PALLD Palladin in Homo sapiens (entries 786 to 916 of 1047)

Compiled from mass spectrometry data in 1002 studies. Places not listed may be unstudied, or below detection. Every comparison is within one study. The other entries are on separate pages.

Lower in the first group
- human neural stem cells differentiated in culture for 14 days vs human neural stem cells in culture | 14 days of differentiation (PBS) vs undifferentiated | 3.9-fold (n=3)
- human neocortex-derived neuroepithelial stem cell cultures | 30 days of differentiation vs undifferentiated stem cells | 7-fold (n=3)
- human neocortex-derived neuroepithelial stem cell cultures | 60 days of differentiation vs undifferentiated stem cells | 5.9-fold (n=3)
- human neocortex-derived neuroepithelial stem cell cultures | 90 days of differentiation vs undifferentiated stem cells | 5.4-fold (n=3)
- human neocortex-derived neuroepithelial stem cell cultures | 120 days of differentiation vs undifferentiated stem cells | 4.7-fold (n=2)
- esophageal biopsies from humans | Barrett's esophagus vs normal esophagus | 5.9-fold (n=5)
- human HEK293T cells | cPDS vs untreated | 1.5-fold (n=5)
- human HEK293T cells | miR-34a vs negative control siRNA | 1.4-fold (n=5)
- human HEK293T cells | abasic-modified miR-34a vs negative control siRNA | 1.3-fold (n=5)
- hepatic progenitor cells (day 9 of differentiation) derived from human embryonic stem cells | HNF4A DNA-binding domain deletion vs wild type, at day 9 | 1.6-fold (n=4)
- human HFF-1 foreskin fibroblasts | HCMV infection (48 h) vs mock, in wild-type cells | 2.2-fold (n=4)
- human HFF-1 foreskin fibroblasts | HCMV infection (72 h) vs mock, in wild-type cells | 3.1-fold (n=4)
- human HFF-1 foreskin fibroblasts | HCMV infection (48 h) vs mock, in ZAP knockout cells | 2-fold (n=4)
- human HFF-1 foreskin fibroblasts | HCMV infection (72 h) vs mock, in ZAP knockout cells | 2.8-fold (n=4)
- human HMC3 microglial cells | Torin2 (24 h) vs DMSO | 1.6-fold (n=3)
- human HT29 colorectal cancer cells | PHD2 and GSTP1 double knockout vs control | 1.6-fold (n=3)
- human Huh7 cells | 10 µM DUBTAC A1 (48 h) vs DMSO | 1.7-fold (n=3)
- human induced pluripotent stem cells 201B7 vs human dermal fibroblasts HDF1388 in culture | iPSC 201B7 vs parental dermal fibroblasts | 16-fold (n=3)
- infrarenal abdominal aorta tissue from human adults | aneurysm tissue without thrombus vs control aorta | 6.8-fold (n=5)
- human NGN3-inducible iPSC-derived neurons (NGN3m line) differentiated in culture | day 5 vs day 3 of doxycycline-induced NGN3 differentiation | 1.7-fold (n=3)
- human Ff-I01 iPSCs differentiated into hepatocyte-like cells in 2D culture | day 9 of differentiation vs day 0 iPSCs | 1.5-fold (n=3)
- human Ff-I01 iPSCs differentiated into hepatocyte-like cells in 2D culture | day 11 of differentiation vs day 0 iPSCs | 1.8-fold (n=3)
- human Ff-I01 iPSCs differentiated into hepatocyte-like cells in 2D culture | day 13 of differentiation vs day 0 iPSCs | 2.2-fold (n=3)
- human JMSU1 bladder cancer cells | erdafitinib-resistant vs parental | 2.1-fold (n=3)
- human K029A melanoma cells | pitavastatin (24 h) vs DMSO, in BRAF-inhibitor resistant cells | 1.3-fold (n=3)
- human KGN granulosa tumor cells | 50 µM forskolin (24 h) vs ethanol solvent control | 1.7-fold (n=3)
- immortalized human KM155C25 skeletal muscle satellite cells | differentiation day 2 (48 h) vs proliferating myoblasts (day -1) | 1.4-fold (n=3)
- immortalized human KM155C25 skeletal muscle satellite cells | differentiation day 3 (72 h) vs proliferating myoblasts (day -1) | 1.7-fold (n=3)
- immortalized human KM155C25 skeletal muscle satellite cells | differentiation day 4 (96 h) vs proliferating myoblasts (day -1) | 1.6-fold (n=3)
- fresh-frozen tumour tissue from patients with liver or bile duct cancers | hepatocellular carcinoma vs intrahepatic cholangiocarcinoma on normal liver | 3.5-fold (n=6)
- human LM3 hepatocellular carcinoma cells | MALAT1 knockdown vs negative control | 1.6-fold (n=3)
- human MCF7 breast cancer cells | STARD7 shRNA knockdown vs control shRNA | 2.5-fold (n=3)
- human MCF7 breast cancer cells | long-term estrogen deprivation vs parental regular medium | 1.7-fold (n=3)
- human MDA-MB-231 triple-negative breast cancer cells | radioresistant vs parental (radiosensitive) | 1.9-fold (n=3)
- in vitro polarized macrophages derived from blood monocytes of healthy donors | M1 polarization (LPS + IFN-gamma) vs M2 polarization (IL-4 + IL-13) | 2.1-fold (n=3)
- monocyte-derived myeloid cells from healthy human blood donors | CAF-induced MDSC vs immature dendritic cells | 28-fold (n=3)
- primary human myotubes differentiated in culture from skeletal muscle myoblasts in serum-free medium | IGF1 supplementation vs none, day 8 of differentiation | 1.6-fold (n=4)
- primary human myotubes differentiated in culture from skeletal muscle myoblasts in serum-free medium | IGF1 supplementation vs none, day 10 of differentiation | 1.7-fold (n=4)
- human NCI-H1944 lung adenocarcinoma cells | IFN-γ (48 h) vs no IFN-γ, both with PTP4A1 siRNA | 1.4-fold (n=3)
- human OMM2.5 uveal melanoma cells expressing Cas9 with a doxycycline-inducible CDS2 sgRNA | doxycycline-induced CDS2 knockout vs DMSO vehicle | 1.6-fold (n=3)
- bioprinted 3D vascularized placenta barrier tissue models made from primary human trophoblasts and stroma cells | late-stage vs early-stage model | 1.8-fold (n=3)
- primary human hepatocytes in culture | diclofenac (6 h) vs untreated | 1.9-fold (n=3)
- primary human hepatocytes in culture | interleukin-6 plus diclofenac vs interleukin-6 alone (6 h) | 1.6-fold (n=3)
- prostate tissue from men after radical prostatectomy | prostate cancer (all five grades pooled) vs benign prostatic hyperplasia | 1.8-fold (n=5)
- human ReNcell neural stem cells differentiated into neurons | day 18 vs day 0 of neuronal induction, 3D culture | 1.5-fold (n=2)
- right ventricular myocardium of human hearts | HFrEF without right ventricular dysfunction vs non-failing donor hearts | 1.8-fold (n=10)
- right ventricular myocardium of human hearts | HFrEF with right ventricular dysfunction vs non-failing donor hearts | 1.6-fold (n=10)
- human SH-SY5Y neuroblastoma cells | differentiation for 10 days vs undifferentiated, wild type | 1.5-fold (n=3)
- human SK-MEL-2 melanoma cells | CDS2 knockout vs control sgRNA | 1.7-fold (n=4)
- sonicate fluid from arthroplasty components removed at revision surgery from people | periprosthetic joint infection vs non-infectious arthroplasty failure | 3-fold (n=24)
- patient-derived SU-DIPGXIII diffuse midline glioma cells | FB23-2 (8 µM, 24 h) vs DMSO | quantified only in DMSO control (n=3)
- human T-5H-FC#1 myxoid liposarcoma model cells transduced with lentiviral shRNA, grown as adherent monolayer cultures | GPX1 shRNA knockdown vs non-targeting control shRNA | 2.5-fold (n=3)
- human U-2 OS osteosarcoma cells | CPSF6 knockdown vs non-silencing control, both at 37 °C | 3.4-fold (n=4)
- human U-2 OS osteosarcoma cells | CPSF6 knockdown vs non-silencing control, both at 32 °C | 2.3-fold (n=4)
- human U-2 OS osteosarcoma cells | CPSF6 knockdown vs non-silencing control, both at 39 °C | 2.8-fold (n=4)
- human U-2 OS osteosarcoma cells | 32 °C vs 37 °C in non-silencing control cells | 1.7-fold (n=4)
- human UM-Chor1 chordoma cells expressing Cas9 | TBXT-inhibiting DARPin D4 vs control DARPin E3_5, both with non-targeting sgRNA | 1.9-fold (n=3)
- human UM-Chor1 chordoma cells expressing Cas9 | TBXT-inhibiting DARPin D4 vs control DARPin E3_5, both with IGFBP3 knockout | 1.8-fold (n=3)

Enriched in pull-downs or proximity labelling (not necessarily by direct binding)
- streptavidin pull-downs of biotinylated proteins from fixed human cultured cells | 45S rRNA FISH+ labeling vs control | 3.4-fold (n=3)
- streptavidin pull-downs of biotinylated proteins from human Flp-In T-REx HEK293 cells | TurboID-SCAPER pull-down vs untagged cells, both with combretastatin A4 | 6.7-fold (n=2)
- streptavidin pull-downs of biotinylated proteins from human HEK293 Flp-In T-REx cells | BioID2-RPA1 pull-down vs parental cells without bait, untreated | quantified only in RPA1 untreated (n=3)
- streptavidin pull-downs of biotinylated proteins from human HEK293 Flp-In T-REx cells | BioID2-RPA3 pull-down vs parental cells without bait, untreated | quantified only in RPA3 untreated (n=3)
- NeutrAvidin pull-downs of biotinylated proteins from human HEK293T cells expressing mitochondria-targeted BioID2 fusions | active ARL5B (Q70L) bait vs BioID2 alone | 2.1-fold (n=3)
- streptavidin pull-downs from human HEK293T (Flp-In T-REx 293) cells with tetracycline-induced expression of the biotin ligase BirA*, grown with biotin | PSMA4-BirA* pull-down vs BirA* alone | 3-fold (n=4)
- streptavidin pull-downs from human HEK293T (Flp-In T-REx 293) cells with tetracycline-induced expression of the biotin ligase BirA*, grown with biotin | PSMC2-BirA* pull-down vs BirA* alone | 3.8-fold (n=4)
- BioID2 streptavidin pull-downs from human HEK293T cells | BioID2-LRRK2 pull-down vs BioID2 tag alone | 17-fold (n=9)
- anti-FLAG pull-downs from human HEK293T cells | NUDT5-3xFlag pull-down vs untagged control pull-down | 2-fold (n=3, technical repeats)
- streptavidin pull-downs of biotin-labelled proteins from MALT1-knockout Jurkat cells reconstituted with UltraID constructs | UltraID-MALT1 wild type vs UltraID-P2A-MALT1 control | quantified only in UltraID-MALT1 wt (n=3)
- streptavidin BioID pull-downs from human LX-2 hepatic stellate cells | BirA-YAP pull-down vs BirA empty | 2.5-fold (n=3)
- streptavidin pull-downs of biotinylated proteins from human MDA-MB-231 cells expressing myc-BioID2, grown with biotin | BioID2-NRBP1 pull-down vs BioID2 alone | 2.9-fold (n=3)
- streptavidin pull-downs of biotin-phenol-labeled proteins from human UW228 medulloblastoma cells expressing FRS2 fusions | FRS2-APEX2 pull-down vs FRS2-mNeonGreen no-APEX control, in serum-free medium | 2.6-fold (n=3)

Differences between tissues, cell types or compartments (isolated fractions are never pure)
- Homo sapiens | embryonal carcinoma cells vs foreskin fibroblasts | 6.1-fold lower (n=3)
- Homo sapiens A549 cells | late vs early endosomes, infected without amphotericin B | 2.5-fold lower (n=3)
- Homo sapiens | primary adipocytes vs stromal vascular fraction | 1.9-fold lower (n=7)
- guanidine-HCl extracts of thoracic aortic aneurysm tissue from patients | anion exchange early peak vs protein extract | 1.7-fold higher (n=3)
- Homo sapiens culture medium | CAF secretome vs colorectal cancer cell secretome | 3.6-fold higher (n=9)
- Homo sapiens | cancer-associated fibroblasts vs cancer cell lines | 33-fold higher (n=3)
- cortical brain tissue of healthy adult humans | isolated cerebral vessels vs bulk cortical tissue | 2.7-fold higher (n=4)
- microdissected layers of human developing neocortex | cortical plate vs ventricular zone | 7.3-fold lower (n=4, technical repeats)
- Homo sapiens | cultured fibroblasts vs cultured keratinocytes | 2.1-fold lower (n=5)
- Homo sapiens | embryonic stem cells vs foreskin fibroblasts | quantified only in Fibroblasts (n=3)
- laser-capture microdissected formalin-fixed lung tissue from humans | epithelium overlying fibroblastic foci vs IPF alveoli | 2.5-fold higher (n=11)
- Homo sapiens | fibroblastic focus vs adjacent alveoli | 5.4-fold higher (n=6)
- laser-capture microdissected formalin-fixed lung tissue from humans | fibroblastic foci vs IPF alveoli | 11-fold higher (n=12)
- Homo sapiens | fibroblasts vs iPSCs | 7.2-fold higher (n=3)
- Homo sapiens | foreskin fibroblasts vs H9 embryonic stem cells | 2.7-fold higher (n=3)
- Homo sapiens | foreskin fibroblasts vs HS980 embryonic stem cells | 2.8-fold higher (n=3)
- Homo sapiens foreskin fibroblasts | nuclear vs cytoplasmic fraction, mock-infected | 5.8-fold lower (n=3)
- Homo sapiens | tumor cell regions vs cancer-associated fibroblast regions | 15-fold lower (n=3)
- FFPE IDH-wild-type glioblastoma tissue sections | yellow vs red HAVOC partition | 1.9-fold higher (n=3)
- Homo sapiens | HCT116 vs HCT15 cells, both with BSA vehicle | 4.3-fold higher (n=6)
- human HEK293T cells expressing cleavable epitope-tagged REEP5 | microsomes vs cell lysate | 1.4-fold lower (n=3)
- Homo sapiens | HepG2 cells vs PH5CH hepatocytes | 25-fold lower (n=3)
- Homo sapiens | HT-29 cells vs iPSCs | 2.6-fold lower (n=3)
- Homo sapiens | KURAMOCHI vs NIHOVCAR3 cells | 1.6-fold higher (n=6)
- Homo sapiens | KURAMOCHI vs CAOV3 cells | 2.3-fold higher (n=6)
- laser-microdissected formalin-fixed paraffin-embedded lung sections from people with idiopathic pulmonary fibrosis | blood vessels vs alveoli | 3.7-fold higher (n=3)
- human neural stem cells | nucleus vs cytosol | 2-fold lower (n=4)
- Homo sapiens | hSYN1::dTomato+ neurons vs SOX2::EGFP+ progenitors at day 40 | 1.6-fold lower (n=3)
- Homo sapiens | hSYN1::dTomato+ neurons vs SOX2::EGFP+ progenitors at day 60 | 2-fold lower (n=3)
- Homo sapiens | hSYN1::dTomato+ neurons vs SOX2::EGFP+ progenitors at day 90 | 1.8-fold lower (n=3)
- Homo sapiens | hSYN1::dTomato+ neurons vs SOX2::EGFP+ progenitors at day 120 | 1.6-fold lower (n=3)
- Homo sapiens | islets vs exocrine tissue, non-pregnant | 1.9-fold higher (n=6)
- Homo sapiens | tumor cell compartment vs stroma compartment, primary tumor | quantified only in Primary stroma (n=12)
- Homo sapiens | fibroblast-like synoviocytes vs mesenchymal stromal cells | 2.4-fold lower (n=5)
- Homo sapiens trophectoderm stem cells | extracellular vesicles vs whole cell lysate | 3.8-fold lower (n=6)
- laser-microdissected formalin-fixed post-mortem human brain tissue | white matter vs cortex in control brain | 5.8-fold higher (n=3)

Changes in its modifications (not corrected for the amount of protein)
- K659 acetylation (Q8WX93): human HAP1 cells | HDAC3 knockout with catalytically inactive HDAC3 vs wild type | 1.6-fold higher (n=3)
- S1101 phosphorylation (Q8WX93): human 5637 bladder cancer cells | hypoxia and glucose deprivation vs normoxia and glucose-replete | quantified only in 5637 normoxia (n=3)
- S1101 phosphorylation (Q8WX93): human foreskin fibroblast HFF-1 cells | monkeypox virus infection (12 h) vs mock | 6.2-fold higher (n=5)
- S1101 phosphorylation (Q8WX93): human foreskin fibroblast HFF-1 cells | monkeypox virus infection (24 h) vs mock | 16-fold lower (n=5)
- S1101 phosphorylation (Q8WX93): human RPE-1 retinal pigment epithelial cells | DYRK1A(WT)-SFB overexpression vs parental | 4.6-fold higher (n=4)
- S1101 phosphorylation (Q8WX93): human RPE-1 retinal pigment epithelial cells | kinase-dead DYRK1A(K188R)-SFB vs wild-type DYRK1A-SFB overexpression | 5.5-fold lower (n=4)
- S1101 and/or S1104 phosphorylation (Q8WX93): human MCF7 breast cancer cells | long-term estrogen-deprived (LTED) cells in their own estrogen-free medium vs parental cells in normal medium | 4.2-fold lower (n=3)
- S1104 phosphorylation (Q8WX93): human 5637 bladder cancer cells | hypoxia and glucose deprivation vs normoxia and glucose-replete | quantified only in 5637 normoxia (n=3)
- S1104 phosphorylation (Q8WX93): human cardiac myocytes (HCM) in culture | 10% serum (10 min) vs untreated | 1.7-fold lower (n=4)
- S1104 phosphorylation (Q8WX93): human RPE-1 retinal pigment epithelial cells | DYRK1A(WT)-SFB overexpression vs parental | 2.4-fold higher (n=4)
- S1104 phosphorylation (Q8WX93): human RPE-1 retinal pigment epithelial cells | kinase-dead DYRK1A(K188R)-SFB vs wild-type DYRK1A-SFB overexpression | 2.6-fold lower (n=4)
- S1104 phosphorylation (Q8WX93): differentiated human SGBS adipocytes at day 12 vs human SGBS preadipocytes | differentiated adipocytes (solvent) vs preadipocytes | 7.1-fold lower (n=4)
- S1104 phosphorylation (Q8WX93): human pluripotent stem cells differentiating into cerebral organoids | 1 day vs 0 min of differentiation | 1.3-fold higher (n=4)
- S1104 phosphorylation (Q8WX93): human pluripotent stem cells differentiating into cerebral organoids | 4 days vs 0 min of differentiation | 1.8-fold higher (n=4)
- S1104 phosphorylation (Q8WX93): human pluripotent stem cells differentiating into cerebral organoids | 8 days vs 0 min of differentiation | 2.2-fold higher (n=4)
- S1104 phosphorylation (Q8WX93): human SW837 colorectal cancer cells | MRTX1257 (24 h) vs DMSO | 1.3-fold lower (n=4)
- S1116 phosphorylation (Q8WX93): human 59M ovarian cancer cells | CT45 siRNA vs control siRNA, untreated | 2.3-fold higher (n=4)
- S1116 phosphorylation (Q8WX93): human foreskin fibroblast HFF-1 cells | monkeypox virus infection (24 h) vs mock | 2.4-fold lower (n=5)
- S1116 phosphorylation (Q8WX93): human RPE-1 retinal pigment epithelial cells | kinase-dead DYRK1A(K188R)-SFB vs wild-type DYRK1A-SFB overexpression | 3.6-fold lower (n=4)
- S1116 phosphorylation (Q8WX93): differentiated human SGBS adipocytes at day 12 | 2 µM rosiglitazone vs solvent control | 5.5-fold lower (n=4)
- S1116 phosphorylation (Q8WX93): orthotopic xenograft tumours of human HPAF-II pancreatic cancer cells in NSG mice | ETC-159 (56 h) vs vehicle | 1.9-fold lower (n=5)
- S1116 and/or S1118 and/or S1121 phosphorylation (Q8WX93): human U2OS cells | SP600125 (10 µM, 48 h) vs DMSO | 1.5-fold higher (n=3)
- S1118 phosphorylation (Q8WX93): human foreskin fibroblast HFF-1 cells | monkeypox virus infection (24 h) vs mock | 2.5-fold lower (n=5)
- S1118 phosphorylation (Q8WX93): human RPE-1 retinal pigment epithelial cells | DYRK1A(WT)-SFB overexpression vs parental | 2.5-fold higher (n=4)